ESC2 Protein ESC2, Saccharomyces cerevisiae [Q06340]

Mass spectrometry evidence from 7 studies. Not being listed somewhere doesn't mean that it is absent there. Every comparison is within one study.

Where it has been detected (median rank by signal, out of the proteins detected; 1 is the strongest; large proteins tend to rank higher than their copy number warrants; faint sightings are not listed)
- cultured cells; #2600 of 4100 (2 studies, 2400 to 2800)

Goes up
- whole-cell homogenate of Saccharomyces cerevisiae (strain SSY122) cells grown in SCD medium | 2 ug/ml tunicamycin (3 h) vs untreated | quantified only in tunicamycin (n=3)

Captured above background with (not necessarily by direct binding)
- anti-GFP pull-downs from Saccharomyces cerevisiae cells expressing GFP or GFP-Sgt1 | GFP-Sgt1 pull-down vs GFP alone, at 30 °C | 3.4-fold (n=4)
- anti-GFP pull-downs from rapamycin-treated Saccharomyces cerevisiae cells | eGFP-Atg8 pull-down (wild-type Ede1) vs untagged control | 2.3-fold (n=4)
- anti-GFP pull-downs from rapamycin-treated Saccharomyces cerevisiae cells | eGFP-Atg8 pull-down (Ede1 AIM mutant) vs untagged control | 3.3-fold (n=4)
- anti-GFP pull-downs from rapamycin-treated Saccharomyces cerevisiae cells | eGFP-Atg8 pull-down vs untagged control | 2.5-fold (n=4)

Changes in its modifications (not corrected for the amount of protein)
- S128 phosphorylation (Q06340): Saccharomyces cerevisiae BY4741 cells | starvation vs exponential growth | 2.7-fold higher (n=2)
- S149 phosphorylation (Q06340): Saccharomyces cerevisiae wild-type cells grown in synthetic dextrose complete medium | nitrogen starvation vs exponential growth, wild type | 1.9-fold higher (n=6)
- S71 phosphorylation (Q06340): Saccharomyces cerevisiae BY4741 cells | starvation vs exponential growth | 4.5-fold lower (n=2)
- S76 phosphorylation (Q06340): Saccharomyces cerevisiae BY4741 cells | starvation vs exponential growth | 1.8-fold lower (n=2)